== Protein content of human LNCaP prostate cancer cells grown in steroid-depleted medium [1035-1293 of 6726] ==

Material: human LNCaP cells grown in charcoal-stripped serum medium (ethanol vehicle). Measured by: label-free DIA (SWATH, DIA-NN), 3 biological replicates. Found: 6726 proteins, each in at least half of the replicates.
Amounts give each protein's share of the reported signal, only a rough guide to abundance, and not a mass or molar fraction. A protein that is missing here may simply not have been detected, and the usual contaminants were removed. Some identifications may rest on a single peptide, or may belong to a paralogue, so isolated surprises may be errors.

{"rank": 1035, "gene": "NDUFA13", "description": "NADH dehydrogenase [ubiquinone] 1 alpha subcomplex subunit 13", "amount (ppm)": 190}
{"rank": 1036, "gene": "ARL2", "description": "ADP-ribosylation factor-like protein 2", "amount (ppm)": 190}
{"rank": 1037, "gene": "DSG2", "description": "Desmoglein-2", "amount (ppm)": 190}
{"rank": 1038, "gene": "CCNL1", "description": "Cyclin-L1", "amount (ppm)": 190}
{"rank": 1039, "gene": "ARPC3", "description": "Actin-related protein 2/3 complex subunit 3", "amount (ppm)": 180}
{"rank": 1040, "gene": "SAMM50", "description": "Sorting and assembly machinery component 50 homolog", "amount (ppm)": 180}
{"rank": 1041, "gene": "ARF6", "description": "ADP-ribosylation factor 6", "amount (ppm)": 180}
{"rank": 1042, "gene": "RCC2", "description": "Protein RCC2", "amount (ppm)": 180}
{"rank": 1043, "gene": "RECQL", "description": "ATP-dependent DNA helicase Q1", "amount (ppm)": 180}
{"rank": 1044, "gene": "ESYT1", "description": "Extended synaptotagmin-1", "amount (ppm)": 180}
{"rank": 1045, "gene": "TM7SF2", "description": "Delta(14)-sterol reductase TM7SF2", "amount (ppm)": 180}
{"rank": 1046, "gene": "GDF15", "description": "Growth/differentiation factor 15", "amount (ppm)": 180}
{"rank": 1047, "gene": "SF3A1", "description": "Splicing factor 3A subunit 1", "amount (ppm)": 180}
{"rank": 1048, "gene": "CBR1", "description": "Carbonyl reductase [NADPH] 1", "amount (ppm)": 180}
{"rank": 1049, "gene": "SUCLG2", "description": "Succinate--CoA ligase [GDP-forming] subunit beta, mitochondrial", "amount (ppm)": 180}
{"rank": 1050, "gene": "STAT1", "description": "Signal transducer and activator of transcription 1-alpha/beta", "amount (ppm)": 180}
{"rank": 1051, "gene": "SMU1", "description": "WD40 repeat-containing protein SMU1", "amount (ppm)": 180}
{"rank": 1052, "gene": "NOP2", "description": "28S rRNA (cytosine(4447)-C(5))-methyltransferase", "amount (ppm)": 180}
{"rank": 1053, "gene": "AGK", "description": "Acylglycerol kinase, mitochondrial", "amount (ppm)": 180}
{"rank": 1054, "gene": "ENDOD1", "description": "Endonuclease domain-containing 1 protein", "amount (ppm)": 180}
{"rank": 1055, "gene": "FADS2", "description": "Acyl-CoA 6-desaturase", "amount (ppm)": 180}
{"rank": 1056, "gene": "ATXN10", "description": "Ataxin-10", "amount (ppm)": 180}
{"rank": 1057, "gene": "XRN2", "description": "5'-3' exoribonuclease 2", "amount (ppm)": 180}
{"rank": 1058, "gene": "NUP205", "description": "Nuclear pore complex protein Nup205", "amount (ppm)": 180}
{"rank": 1059, "gene": "LSM6", "description": "U6 snRNA-associated Sm-like protein LSm6", "amount (ppm)": 180}
{"rank": 1060, "gene": "PFDN2", "description": "Prefoldin subunit 2", "amount (ppm)": 180}
{"rank": 1061, "gene": "UBE2O", "description": "(E3-independent) E2 ubiquitin-conjugating enzyme", "amount (ppm)": 180}
{"rank": 1062, "gene": "TXNDC5", "description": "Thioredoxin domain-containing protein 5", "amount (ppm)": 180}
{"rank": 1063, "gene": "ACOT7", "description": "Cytosolic acyl coenzyme A thioester hydrolase", "amount (ppm)": 180}
{"rank": 1064, "gene": "TOMM20", "description": "Mitochondrial import receptor subunit TOM20 homolog", "amount (ppm)": 180}
{"rank": 1065, "gene": "ARL1", "description": "ADP-ribosylation factor-like protein 1", "amount (ppm)": 180}
{"rank": 1066, "gene": "ARF5", "description": "ADP-ribosylation factor 5", "amount (ppm)": 180}
{"rank": 1067, "gene": "OGDH", "description": "2-oxoglutarate dehydrogenase complex component E1", "amount (ppm)": 180}
{"rank": 1068, "gene": "MRPL38", "description": "Large ribosomal subunit protein mL38", "amount (ppm)": 180}
{"rank": 1069, "gene": "UBAP2L", "description": "Ubiquitin-associated protein 2-like", "amount (ppm)": 180}
{"rank": 1070, "gene": "ABHD10", "description": "Palmitoyl-protein thioesterase ABHD10, mitochondrial", "amount (ppm)": 180}
{"rank": 1071, "gene": "SAFB", "description": "Scaffold attachment factor B1", "amount (ppm)": 180}
{"rank": 1072, "gene": "SDHA", "description": "Succinate dehydrogenase [ubiquinone] flavoprotein subunit, mitochondrial", "amount (ppm)": 180}
{"rank": 1073, "gene": "TSPO", "description": "Translocator protein", "amount (ppm)": 180}
{"rank": 1074, "gene": "DYNLL2", "description": "Dynein light chain 2, cytoplasmic", "amount (ppm)": 180}
{"rank": 1075, "gene": "EEF1E1", "description": "Eukaryotic translation elongation factor 1 epsilon-1", "amount (ppm)": 180}
{"rank": 1076, "gene": "FMC1", "description": "Protein FMC1 homolog", "amount (ppm)": 180}
{"rank": 1077, "gene": "NCBP1", "description": "Nuclear cap-binding protein subunit 1", "amount (ppm)": 180}
{"rank": 1078, "gene": "RAB10", "description": "Ras-related protein Rab-10", "amount (ppm)": 180}
{"rank": 1079, "gene": "ADSL", "description": "Adenylosuccinate lyase", "amount (ppm)": 180}
{"rank": 1080, "gene": "BTF3", "description": "Transcription factor BTF3", "amount (ppm)": 180}
{"rank": 1081, "gene": "COPS2", "description": "COP9 signalosome complex subunit 2", "amount (ppm)": 180}
{"rank": 1082, "gene": "CSRP1", "description": "Cysteine and glycine-rich protein 1", "amount (ppm)": 180}
{"rank": 1083, "gene": "ASAH1", "description": "Acid ceramidase", "amount (ppm)": 180}
{"rank": 1084, "gene": "EIF3M", "description": "Eukaryotic translation initiation factor 3 subunit M", "amount (ppm)": 180}
{"rank": 1085, "gene": "UFD1", "description": "Ubiquitin recognition factor in ER-associated degradation protein 1", "amount (ppm)": 180}
{"rank": 1086, "gene": "HIBADH", "description": "3-hydroxyisobutyrate dehydrogenase, mitochondrial", "amount (ppm)": 180}
{"rank": 1087, "gene": "CNOT1", "description": "CCR4-NOT transcription complex subunit 1", "amount (ppm)": 180}
{"rank": 1088, "gene": "HINT2", "description": "Adenosine 5'-monophosphoramidase HINT2", "amount (ppm)": 180}
{"rank": 1089, "gene": "NDUFB4", "description": "NADH dehydrogenase [ubiquinone] 1 beta subcomplex subunit 4", "amount (ppm)": 180}
{"rank": 1090, "gene": "HDHD5", "description": "Haloacid dehalogenase-like hydrolase domain-containing 5", "amount (ppm)": 180}
{"rank": 1091, "gene": "ARPC5", "description": "Actin-related protein 2/3 complex subunit 5", "amount (ppm)": 180}
{"rank": 1092, "gene": "GNPDA1", "description": "Glucosamine-6-phosphate deaminase 1", "amount (ppm)": 180}
{"rank": 1093, "gene": "CBX5", "description": "Chromobox protein homolog 5", "amount (ppm)": 180}
{"rank": 1094, "gene": "SRI", "description": "Sorcin", "amount (ppm)": 180}
{"rank": 1095, "gene": "FTH1", "description": "Ferritin heavy chain", "amount (ppm)": 180}
{"rank": 1096, "gene": "PDE12", "description": "2',5'-phosphodiesterase 12", "amount (ppm)": 180}
{"rank": 1097, "gene": "CYP51A1", "description": "Lanosterol 14-alpha demethylase", "amount (ppm)": 170}
{"rank": 1098, "gene": "NCLN", "description": "BOS complex subunit NCLN", "amount (ppm)": 170}
{"rank": 1099, "gene": "MRPL9", "description": "Large ribosomal subunit protein bL9m", "amount (ppm)": 170}
{"rank": 1100, "gene": "TOMM70", "description": "Mitochondrial import receptor subunit TOM70", "amount (ppm)": 170}
{"rank": 1101, "gene": "EIF4A2", "description": "Eukaryotic initiation factor 4A-II", "amount (ppm)": 170}
{"rank": 1102, "gene": "SEC24C", "description": "Protein transport protein Sec24C", "amount (ppm)": 170}
{"rank": 1103, "gene": "MAP2K1", "description": "Dual specificity mitogen-activated protein kinase kinase 1", "amount (ppm)": 170}
{"rank": 1104, "gene": "PDXK", "description": "Pyridoxal kinase", "amount (ppm)": 170}
{"rank": 1105, "gene": "SMC3", "description": "Structural maintenance of chromosomes protein 3", "amount (ppm)": 170}
{"rank": 1106, "gene": "CLUH", "description": "Clustered mitochondria protein homolog", "amount (ppm)": 170}
{"rank": 1107, "gene": "PDCD6", "description": "Programmed cell death protein 6", "amount (ppm)": 170}
{"rank": 1108, "gene": "CTSZ", "description": "Cathepsin Z", "amount (ppm)": 170}
{"rank": 1109, "gene": "COX7A2", "description": "Cytochrome c oxidase subunit 7A2, mitochondrial", "amount (ppm)": 170}
{"rank": 1110, "gene": "TMEM70", "description": "Transmembrane protein 70, mitochondrial", "amount (ppm)": 170}
{"rank": 1111, "gene": "ENSA", "description": "Alpha-endosulfine", "amount (ppm)": 170}
{"rank": 1112, "gene": "TMEM167A", "description": "Protein kish-A", "amount (ppm)": 170}
{"rank": 1113, "gene": "SLC39A14", "description": "Metal cation symporter ZIP14", "amount (ppm)": 170}
{"rank": 1114, "gene": "TKFC", "description": "Triokinase/FMN cyclase", "amount (ppm)": 170}
{"rank": 1115, "gene": "NIP7", "description": "60S ribosome subunit biogenesis protein NIP7 homolog", "amount (ppm)": 170}
{"rank": 1116, "gene": "DPM1", "description": "Dolichol-phosphate mannosyltransferase subunit 1", "amount (ppm)": 170}
{"rank": 1117, "gene": "REEP5", "description": "Receptor expression-enhancing protein 5", "amount (ppm)": 170}
{"rank": 1118, "gene": "OSBPL8", "description": "Oxysterol-binding protein-related protein 8", "amount (ppm)": 170}
{"rank": 1119, "gene": "DHCR7", "description": "7-dehydrocholesterol reductase", "amount (ppm)": 170}
{"rank": 1120, "gene": "LBR", "description": "Delta(14)-sterol reductase LBR", "amount (ppm)": 170}
{"rank": 1121, "gene": "RMDN1", "description": "Regulator of microtubule dynamics protein 1", "amount (ppm)": 170}
{"rank": 1122, "gene": "MRPL21", "description": "Large ribosomal subunit protein bL21m", "amount (ppm)": 170}
{"rank": 1123, "gene": "MYG1", "description": "MYG1 exonuclease", "amount (ppm)": 170}
{"rank": 1124, "gene": "SF1", "description": "Splicing factor 1", "amount (ppm)": 170}
{"rank": 1125, "gene": "HDLBP", "description": "Vigilin", "amount (ppm)": 170}
{"rank": 1126, "gene": "DNM1L", "description": "Dynamin-1-like protein", "amount (ppm)": 170}
{"rank": 1127, "gene": "UBE2E1", "description": "Ubiquitin-conjugating enzyme E2 E1", "amount (ppm)": 170}
{"rank": 1128, "gene": "CPT1A", "description": "Carnitine O-palmitoyltransferase 1, liver isoform", "amount (ppm)": 170}
{"rank": 1129, "gene": "PLS3", "description": "Plastin-3", "amount (ppm)": 170}
{"rank": 1130, "gene": "ABHD11", "description": "sn-1-specific diacylglycerol lipase ABHD11", "amount (ppm)": 170}
{"rank": 1131, "gene": "DDX1", "description": "ATP-dependent RNA helicase DDX1", "amount (ppm)": 170}
{"rank": 1132, "gene": "CDV3", "description": "Protein CDV3 homolog", "amount (ppm)": 170}
{"rank": 1133, "gene": "ATXN2L", "description": "Ataxin-2-like protein", "amount (ppm)": 170}
{"rank": 1134, "gene": "SNX2", "description": "Sorting nexin-2", "amount (ppm)": 170}
{"rank": 1135, "gene": "SRPRB", "description": "Signal recognition particle receptor subunit beta", "amount (ppm)": 170}
{"rank": 1136, "gene": "PDCD4", "description": "Programmed cell death protein 4", "amount (ppm)": 170}
{"rank": 1137, "gene": "RO60", "description": "RNA-binding protein RO60", "amount (ppm)": 170}
{"rank": 1138, "gene": "FAHD1", "description": "Oxaloacetate tautomerase FAHD1, mitochondrial", "amount (ppm)": 170}
{"rank": 1139, "gene": "NDUFA8", "description": "NADH dehydrogenase [ubiquinone] 1 alpha subcomplex subunit 8", "amount (ppm)": 170}
{"rank": 1140, "gene": "UROD", "description": "Uroporphyrinogen decarboxylase", "amount (ppm)": 170}
{"rank": 1141, "gene": "NME3", "description": "Nucleoside diphosphate kinase 3", "amount (ppm)": 170}
{"rank": 1142, "gene": "HNRNPAB", "description": "Heterogeneous nuclear ribonucleoprotein A/B", "amount (ppm)": 170}
{"rank": 1143, "gene": "VKORC1", "description": "Vitamin K epoxide reductase complex subunit 1", "amount (ppm)": 170}
{"rank": 1144, "gene": "ARPC5L", "description": "Actin-related protein 2/3 complex subunit 5-like protein", "amount (ppm)": 170}
{"rank": 1145, "gene": "COPS4", "description": "COP9 signalosome complex subunit 4", "amount (ppm)": 170}
{"rank": 1146, "gene": "MTHFD2", "description": "Bifunctional methylenetetrahydrofolate dehydrogenase/cyclohydrolase, mitochondrial", "amount (ppm)": 170}
{"rank": 1147, "gene": "MYADM", "description": "Myeloid-associated differentiation marker", "amount (ppm)": 170}
{"rank": 1148, "gene": "NTPCR", "description": "Cancer-related nucleoside-triphosphatase", "amount (ppm)": 170}
{"rank": 1149, "gene": "CAB39L", "description": "Calcium-binding protein 39-like", "amount (ppm)": 170}
{"rank": 1150, "gene": "SLC25A4", "description": "ADP/ATP translocase 1", "amount (ppm)": 170}
{"rank": 1151, "gene": "RNF2", "description": "E3 ubiquitin-protein ligase RING2", "amount (ppm)": 170}
{"rank": 1152, "gene": "ALDH1B1", "description": "Aldehyde dehydrogenase X, mitochondrial", "amount (ppm)": 170}
{"rank": 1153, "gene": "SRRT", "description": "Serrate RNA effector molecule homolog", "amount (ppm)": 170}
{"rank": 1154, "gene": "DENR", "description": "Density-regulated protein", "amount (ppm)": 170}
{"rank": 1155, "gene": "PIR", "description": "Pirin", "amount (ppm)": 170}
{"rank": 1156, "gene": "GAR1", "description": "H/ACA ribonucleoprotein complex subunit 1", "amount (ppm)": 170}
{"rank": 1157, "gene": "TWF1", "description": "Twinfilin-1", "amount (ppm)": 170}
{"rank": 1158, "gene": "CAD", "description": "Multifunctional protein CAD", "amount (ppm)": 170}
{"rank": 1159, "gene": "CSNK2B", "description": "Casein kinase II subunit beta", "amount (ppm)": 170}
{"rank": 1160, "gene": "NCAM2", "description": "Neural cell adhesion molecule 2", "amount (ppm)": 170}
{"rank": 1161, "gene": "CISD1", "description": "CDGSH iron-sulfur domain-containing protein 1", "amount (ppm)": 170}
{"rank": 1162, "gene": "COPZ1", "description": "Coatomer subunit zeta-1", "amount (ppm)": 160}
{"rank": 1163, "gene": "SLC7A1", "description": "High affinity cationic amino acid transporter 1", "amount (ppm)": 160}
{"rank": 1164, "gene": "CBS", "description": "Cystathionine beta-synthase", "amount (ppm)": 160}
{"rank": 1165, "gene": "TSFM", "description": "Elongation factor Ts, mitochondrial", "amount (ppm)": 160}
{"rank": 1166, "gene": "TMT1A", "description": "Thiol S-methyltransferase TMT1A", "amount (ppm)": 160}
{"rank": 1167, "gene": "NACC1", "description": "Nucleus accumbens-associated protein 1", "amount (ppm)": 160}
{"rank": 1168, "gene": "GPS1", "description": "COP9 signalosome complex subunit 1", "amount (ppm)": 160}
{"rank": 1169, "gene": "TRA2B", "description": "Transformer-2 protein homolog beta", "amount (ppm)": 160}
{"rank": 1170, "gene": "DKC1", "description": "H/ACA ribonucleoprotein complex subunit DKC1", "amount (ppm)": 160}
{"rank": 1171, "gene": "OSBP", "description": "Oxysterol-binding protein 1", "amount (ppm)": 160}
{"rank": 1172, "gene": "NSUN2", "description": "RNA cytosine C(5)-methyltransferase NSUN2", "amount (ppm)": 160}
{"rank": 1173, "gene": "RRP9", "description": "U3 small nucleolar RNA-interacting protein 2", "amount (ppm)": 160}
{"rank": 1174, "gene": "ACAD9", "description": "Complex I assembly factor ACAD9, mitochondrial", "amount (ppm)": 160}
{"rank": 1175, "gene": "PPIL1", "description": "Peptidyl-prolyl cis-trans isomerase-like 1", "amount (ppm)": 160}
{"rank": 1176, "gene": "RBX1", "description": "E3 ubiquitin-protein ligase RBX1", "amount (ppm)": 160}
{"rank": 1177, "gene": "FAF2", "description": "FAS-associated factor 2", "amount (ppm)": 160}
{"rank": 1178, "gene": "PPIH", "description": "Peptidyl-prolyl cis-trans isomerase H", "amount (ppm)": 160}
{"rank": 1179, "gene": "PKP3", "description": "Plakophilin-3", "amount (ppm)": 160}
{"rank": 1180, "gene": "PSIP1", "description": "PC4 and SFRS1-interacting protein", "amount (ppm)": 160}
{"rank": 1181, "gene": "GLS", "description": "Glutaminase kidney isoform, mitochondrial", "amount (ppm)": 160}
{"rank": 1182, "gene": "GYG1", "description": "Glycogenin-1", "amount (ppm)": 160}
{"rank": 1183, "gene": "ALDH2", "description": "Aldehyde dehydrogenase, mitochondrial", "amount (ppm)": 160}
{"rank": 1184, "gene": "SEC23A", "description": "Protein transport protein Sec23A", "amount (ppm)": 160}
{"rank": 1185, "gene": "MBNL1", "description": "Muscleblind-like protein 1", "amount (ppm)": 160}
{"rank": 1186, "gene": "MYO1D", "description": "Unconventional myosin-Id", "amount (ppm)": 160}
{"rank": 1187, "gene": "STK39", "description": "STE20/SPS1-related proline-alanine-rich protein kinase", "amount (ppm)": 160}
{"rank": 1188, "gene": "WARS1", "description": "Tryptophan--tRNA ligase, cytoplasmic", "amount (ppm)": 160}
{"rank": 1189, "gene": "NAE1", "description": "NEDD8-activating enzyme E1 regulatory subunit", "amount (ppm)": 160}
{"rank": 1190, "gene": "CCAR1", "description": "Cell division cycle and apoptosis regulator protein 1", "amount (ppm)": 160}
{"rank": 1191, "gene": "FIS1", "description": "Mitochondrial fission 1 protein", "amount (ppm)": 160}
{"rank": 1192, "gene": "DNAJA2", "description": "DnaJ homolog subfamily A member 2", "amount (ppm)": 160}
{"rank": 1193, "gene": "OCIAD2", "description": "OCIA domain-containing protein 2", "amount (ppm)": 160}
{"rank": 1194, "gene": "ACTL6A", "description": "Actin-like protein 6A", "amount (ppm)": 160}
{"rank": 1195, "gene": "UFL1", "description": "E3 UFM1-protein ligase 1", "amount (ppm)": 160}
{"rank": 1196, "gene": "PFKP", "description": "ATP-dependent 6-phosphofructokinase, platelet type", "amount (ppm)": 160}
{"rank": 1197, "gene": "MYO1C", "description": "Unconventional myosin-Ic", "amount (ppm)": 160}
{"rank": 1198, "gene": "TXNRD1", "description": "Thioredoxin reductase 1, cytoplasmic", "amount (ppm)": 160}
{"rank": 1199, "gene": "RALB", "description": "Ras-related protein Ral-B", "amount (ppm)": 160}
{"rank": 1200, "gene": "TMED2", "description": "Transmembrane emp24 domain-containing protein 2", "amount (ppm)": 160}
{"rank": 1201, "gene": "PAFAH1B1", "description": "Platelet-activating factor acetylhydrolase IB subunit beta", "amount (ppm)": 160}
{"rank": 1202, "gene": "NDUFA11", "description": "NADH dehydrogenase [ubiquinone] 1 alpha subcomplex subunit 11", "amount (ppm)": 160}
{"rank": 1203, "gene": "CAPNS1", "description": "Calpain small subunit 1", "amount (ppm)": 160}
{"rank": 1204, "gene": "CAPN1", "description": "Calpain-1 catalytic subunit", "amount (ppm)": 160}
{"rank": 1205, "gene": "NDUFB11", "description": "NADH dehydrogenase [ubiquinone] 1 beta subcomplex subunit 11, mitochondrial", "amount (ppm)": 160}
{"rank": 1206, "gene": "CFL2", "description": "Cofilin-2", "amount (ppm)": 160}
{"rank": 1207, "gene": "NSFL1C", "description": "NSFL1 cofactor p47", "amount (ppm)": 160}
{"rank": 1208, "gene": "C11orf54", "description": "Ester hydrolase C11orf54", "amount (ppm)": 160}
{"rank": 1209, "gene": "MARCKS", "description": "Myristoylated alanine-rich C-kinase substrate", "amount (ppm)": 160}
{"rank": 1210, "gene": "POLDIP2", "description": "Polymerase delta-interacting protein 2", "amount (ppm)": 160}
{"rank": 1211, "gene": "USP7", "description": "Ubiquitin carboxyl-terminal hydrolase 7", "amount (ppm)": 160}
{"rank": 1212, "gene": "RNPS1", "description": "RNA-binding protein with serine-rich domain 1", "amount (ppm)": 160}
{"rank": 1213, "gene": "TRAPPC3", "description": "Trafficking protein particle complex subunit 3", "amount (ppm)": 160}
{"rank": 1214, "gene": "ARL8B", "description": "ADP-ribosylation factor-like protein 8B", "amount (ppm)": 160}
{"rank": 1215, "gene": "PBDC1", "description": "Protein PBDC1", "amount (ppm)": 160}
{"rank": 1216, "gene": "S100A11", "description": "Protein S100-A11", "amount (ppm)": 160}
{"rank": 1217, "gene": "MTA2", "description": "Metastasis-associated protein MTA2", "amount (ppm)": 160}
{"rank": 1218, "gene": "PTRH2", "description": "Peptidyl-tRNA hydrolase 2, mitochondrial", "amount (ppm)": 160}
{"rank": 1219, "gene": "TMED7", "description": "Transmembrane emp24 domain-containing protein 7", "amount (ppm)": 160}
{"rank": 1220, "gene": "PAK1IP1", "description": "p21-activated protein kinase-interacting protein 1", "amount (ppm)": 160}
{"rank": 1221, "gene": "ACACA", "description": "Acetyl-CoA carboxylase 1", "amount (ppm)": 160}
{"rank": 1222, "gene": "RFC3", "description": "Replication factor C subunit 3", "amount (ppm)": 160}
{"rank": 1223, "gene": "DDX19A", "description": "ATP-dependent RNA helicase DDX19A", "amount (ppm)": 160}
{"rank": 1224, "gene": "GFPT1", "description": "Glutamine--fructose-6-phosphate aminotransferase [isomerizing] 1", "amount (ppm)": 160}
{"rank": 1225, "gene": "MLEC", "description": "Malectin", "amount (ppm)": 160}
{"rank": 1226, "gene": "TARDBP", "description": "TAR DNA-binding protein 43", "amount (ppm)": 160}
{"rank": 1227, "gene": "ROMO1", "description": "Reactive oxygen species modulator 1", "amount (ppm)": 160}
{"rank": 1228, "gene": "CHD4", "description": "Chromodomain-helicase-DNA-binding protein 4", "amount (ppm)": 160}
{"rank": 1229, "gene": "ACTN1", "description": "Alpha-actinin-1", "amount (ppm)": 160}
{"rank": 1230, "gene": "PDCD5", "description": "Programmed cell death protein 5", "amount (ppm)": 160}
{"rank": 1231, "gene": "COASY", "description": "Bifunctional coenzyme A synthase", "amount (ppm)": 160}
{"rank": 1232, "gene": "ACTA1", "description": "Actin, alpha skeletal muscle", "amount (ppm)": 150}
{"rank": 1233, "gene": "SMC1A", "description": "Structural maintenance of chromosomes protein 1A", "amount (ppm)": 150}
{"rank": 1234, "gene": "PBK", "description": "Lymphokine-activated killer T-cell-originated protein kinase", "amount (ppm)": 150}
{"rank": 1235, "gene": "PHF5A", "description": "PHD finger-like domain-containing protein 5A", "amount (ppm)": 150}
{"rank": 1236, "gene": "NUMA1", "description": "Nuclear mitotic apparatus protein 1", "amount (ppm)": 150}
{"rank": 1237, "gene": "NIT1", "description": "Deaminated glutathione amidase", "amount (ppm)": 150}
{"rank": 1238, "gene": "CHCHD2", "description": "Coiled-coil-helix-coiled-coil-helix domain-containing protein 2", "amount (ppm)": 150}
{"rank": 1239, "gene": "PDLIM5", "description": "PDZ and LIM domain protein 5", "amount (ppm)": 150}
{"rank": 1240, "gene": "SF3A2", "description": "Splicing factor 3A subunit 2", "amount (ppm)": 150}
{"rank": 1241, "gene": "HSDL2", "description": "Hydroxysteroid dehydrogenase-like protein 2", "amount (ppm)": 150}
{"rank": 1242, "gene": "ELOVL5", "description": "Very long chain fatty acid elongase 5", "amount (ppm)": 150}
{"rank": 1243, "gene": "ABCF1", "description": "ATP-binding cassette sub-family F member 1", "amount (ppm)": 150}
{"rank": 1244, "gene": "ANAPC7", "description": "Anaphase-promoting complex subunit 7", "amount (ppm)": 150}
{"rank": 1245, "gene": "CARS1", "description": "Cysteine--tRNA ligase, cytoplasmic", "amount (ppm)": 150}
{"rank": 1246, "gene": "LSM7", "description": "U6 snRNA-associated Sm-like protein LSm7", "amount (ppm)": 150}
{"rank": 1247, "gene": "RBBP7", "description": "Histone-binding protein RBBP7", "amount (ppm)": 150}
{"rank": 1248, "gene": "DPYSL2", "description": "Dihydropyrimidinase-related protein 2", "amount (ppm)": 150}
{"rank": 1249, "gene": "TRIM25", "description": "E3 ubiquitin/ISG15 ligase TRIM25", "amount (ppm)": 150}
{"rank": 1250, "gene": "EIF4G2", "description": "Eukaryotic translation initiation factor 4 gamma 2", "amount (ppm)": 150}
{"rank": 1251, "gene": "G3BP2", "description": "Ras GTPase-activating protein-binding protein 2", "amount (ppm)": 150}
{"rank": 1252, "gene": "SHMT1", "description": "Serine hydroxymethyltransferase, cytosolic", "amount (ppm)": 150}
{"rank": 1253, "gene": "NDRG3", "description": "Protein NDRG3", "amount (ppm)": 150}
{"rank": 1254, "gene": "RRP12", "description": "RRP12-like protein", "amount (ppm)": 150}
{"rank": 1255, "gene": "AACS", "description": "Acetoacetyl-CoA synthetase", "amount (ppm)": 150}
{"rank": 1256, "gene": "FAH", "description": "Fumarylacetoacetase", "amount (ppm)": 150}
{"rank": 1257, "gene": "SUPT16H", "description": "FACT complex subunit SPT16", "amount (ppm)": 150}
{"rank": 1258, "gene": "KIF5B", "description": "Kinesin-1 heavy chain", "amount (ppm)": 150}
{"rank": 1259, "gene": "COPS6", "description": "COP9 signalosome complex subunit 6", "amount (ppm)": 150}
{"rank": 1260, "gene": "COX6B1", "description": "Cytochrome c oxidase subunit 6B1", "amount (ppm)": 150}
{"rank": 1261, "gene": "METAP1", "description": "Methionine aminopeptidase 1", "amount (ppm)": 150}
{"rank": 1262, "gene": "C11orf98", "description": "Uncharacterized protein C11orf98", "amount (ppm)": 150}
{"rank": 1263, "gene": "MRPS23", "description": "Small ribosomal subunit protein mS23", "amount (ppm)": 150}
{"rank": 1264, "gene": "ARG2", "description": "Arginase-2, mitochondrial", "amount (ppm)": 150}
{"rank": 1265, "gene": "THOC1", "description": "THO complex subunit 1", "amount (ppm)": 150}
{"rank": 1266, "gene": "CPOX", "description": "Oxygen-dependent coproporphyrinogen-III oxidase, mitochondrial", "amount (ppm)": 150}
{"rank": 1267, "gene": "TST", "description": "Thiosulfate sulfurtransferase", "amount (ppm)": 150}
{"rank": 1268, "gene": "ADAR", "description": "Double-stranded RNA-specific adenosine deaminase", "amount (ppm)": 150}
{"rank": 1269, "gene": "DDX42", "description": "ATP-dependent RNA helicase DDX42", "amount (ppm)": 150}
{"rank": 1270, "gene": "MRPL23", "description": "Large ribosomal subunit protein uL23m", "amount (ppm)": 150}
{"rank": 1271, "gene": "HACD3", "description": "Very-long-chain (3R)-3-hydroxyacyl-CoA dehydratase 3", "amount (ppm)": 150}
{"rank": 1272, "gene": "COG5", "description": "Conserved oligomeric Golgi complex subunit 5", "amount (ppm)": 150}
{"rank": 1273, "gene": "ARID2", "description": "AT-rich interactive domain-containing protein 2", "amount (ppm)": 150}
{"rank": 1274, "gene": "EXOSC6", "description": "Exosome complex component MTR3", "amount (ppm)": 150}
{"rank": 1275, "gene": "RRM2", "description": "Ribonucleoside-diphosphate reductase subunit M2", "amount (ppm)": 150}
{"rank": 1276, "gene": "DNAJB1", "description": "DnaJ homolog subfamily B member 1", "amount (ppm)": 150}
{"rank": 1277, "gene": "STX17", "description": "Syntaxin-17", "amount (ppm)": 150}
{"rank": 1278, "gene": "PRPF6", "description": "Pre-mRNA-processing factor 6", "amount (ppm)": 150}
{"rank": 1279, "gene": "UBA3", "description": "NEDD8-activating enzyme E1 catalytic subunit", "amount (ppm)": 150}
{"rank": 1280, "gene": "NSDHL", "description": "Sterol-4-alpha-carboxylate 3-dehydrogenase, decarboxylating", "amount (ppm)": 150}
{"rank": 1281, "gene": "SDR39U1", "description": "Epimerase family protein SDR39U1", "amount (ppm)": 150}
{"rank": 1282, "gene": "BAG6", "description": "Large proline-rich protein BAG6", "amount (ppm)": 150}
{"rank": 1283, "gene": "CHMP5", "description": "Charged multivesicular body protein 5", "amount (ppm)": 150}
{"rank": 1284, "gene": "RNF20", "description": "E3 ubiquitin-protein ligase BRE1A", "amount (ppm)": 150}
{"rank": 1285, "gene": "MRPL45", "description": "Large ribosomal subunit protein mL45", "amount (ppm)": 150}
{"rank": 1286, "gene": "PDS5B", "description": "Sister chromatid cohesion protein PDS5 homolog B", "amount (ppm)": 150}
{"rank": 1287, "gene": "ATL3", "description": "Atlastin-3", "amount (ppm)": 150}
{"rank": 1288, "gene": "XPO7", "description": "Exportin-7", "amount (ppm)": 150}
{"rank": 1289, "gene": "ATP5IF1", "description": "ATPase inhibitor, mitochondrial", "amount (ppm)": 150}
{"rank": 1290, "gene": "CABP7", "description": "Calcium-binding protein 7", "amount (ppm)": 150}
{"rank": 1291, "gene": "MAP2K2", "description": "Dual specificity mitogen-activated protein kinase kinase 2", "amount (ppm)": 150}
{"rank": 1292, "gene": "TUBG1", "description": "Tubulin gamma-1 chain", "amount (ppm)": 150}
{"rank": 1293, "gene": "NDUFS3", "description": "NADH dehydrogenase [ubiquinone] iron-sulfur protein 3, mitochondrial", "amount (ppm)": 150}